== Rattus norvegicus Ptpn14 (Protein-tyrosine-phosphatase) [A0A0G2K2N0] ==

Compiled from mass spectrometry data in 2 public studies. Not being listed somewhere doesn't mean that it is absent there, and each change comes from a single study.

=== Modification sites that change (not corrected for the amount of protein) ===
- S461 phosphorylation (A0A0G2K2N0): hyperosmotic stress vs untreated [differentiated rat L6 myotubes]: 4-fold lower (n=3)
- S578 phosphorylation (A0A0G2K2N0): aripiprazole vs untreated [differentiated rat L6 myotubes]: 1.5-fold lower (n=4)
- S578 phosphorylation (A0A0G2K2N0): hyperosmotic stress vs untreated [differentiated rat L6 myotubes]: 4.2-fold lower (n=3)
- S593 phosphorylation (A0A0G2K2N0): hyperosmotic stress vs untreated [differentiated rat L6 myotubes]: 2.8-fold lower (n=3)
- S594 phosphorylation (A0A0G2K2N0): hyperosmotic stress vs untreated [differentiated rat L6 myotubes]: 2.8-fold lower (n=3)
- S620 phosphorylation (A0A0G2K2N0): aripiprazole vs untreated [differentiated rat L6 myotubes]: 2.4-fold higher (n=4)
- S620 phosphorylation (A0A0G2K2N0): hyperosmotic stress vs untreated [differentiated rat L6 myotubes]: 8.7-fold lower (n=3)
- S748 phosphorylation (A0A0G2K2N0): cyclosporine A (3 days) vs saline vehicle [kidney of Wistar rats]: 1.4-fold higher (n=4)
- S762 phosphorylation (A0A0G2K2N0): hyperosmotic stress vs untreated [differentiated rat L6 myotubes]: 2.9-fold lower (n=3)
- T579 phosphorylation (A0A0G2K2N0): DNP vs untreated [differentiated rat L6 myotubes]: 1.9-fold lower (n=4)
- T579 phosphorylation (A0A0G2K2N0): aripiprazole vs untreated [differentiated rat L6 myotubes]: 1.8-fold lower (n=4)
- T579 phosphorylation (A0A0G2K2N0): hyperosmotic stress vs untreated [differentiated rat L6 myotubes]: 4.1-fold lower (n=3)